PP_1313 Transcriptional regulator, AraC family, Pseudomonas putida

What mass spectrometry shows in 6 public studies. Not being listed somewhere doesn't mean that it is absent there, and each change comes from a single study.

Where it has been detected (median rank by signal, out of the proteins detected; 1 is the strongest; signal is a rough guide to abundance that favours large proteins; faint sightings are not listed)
cultured cells — rank 1300 of 2100 (3 studies, 1100 to 1700)

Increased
isoprenol vs no isoprenol — Pseudomonas putida KT2440 strain HGL0496 cultured in M9 glucose medium — 2.4x (n=3)
acetate vs glucose as sole carbon source — rhamnolipid-producing Pseudomonas putida JAG1 (KT2440 derivative) cells grown in M9 mineral medium — 1.6x (n=5)

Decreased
glucose with acetate vs glucose alone — Pseudomonas putida KT2440 wild-type strain cultures — 8.4x (n=3)
24 h vs 8 h in deepwell plates — Pseudomonas putida KT2440 engineered strain 2595 — quantified only in deepwell 8 h (n=3)
24 h vs 8 h in tubes — Pseudomonas putida KT2440 engineered strain 2595 — quantified only in tube 8 h (n=3)
48 h vs 8 h in tubes — Pseudomonas putida KT2440 engineered strain 2595 — quantified only in tube 8 h (n=3)